## UDP-N-acetylhexosamine

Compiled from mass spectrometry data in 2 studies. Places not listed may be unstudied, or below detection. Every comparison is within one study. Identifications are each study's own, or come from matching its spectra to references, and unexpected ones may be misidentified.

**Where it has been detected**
• brain (Danio rerio)	1 study
• eye (Danio rerio)	1 study
• fin (Danio rerio)	1 study
• heart (Danio rerio)	1 study
• intestine (Danio rerio)	1 study
• liver (Danio rerio)	1 study
• muscle (Danio rerio)	1 study
• blood serum (Danio rerio)	1 study
• lung (Mus musculus)	1 study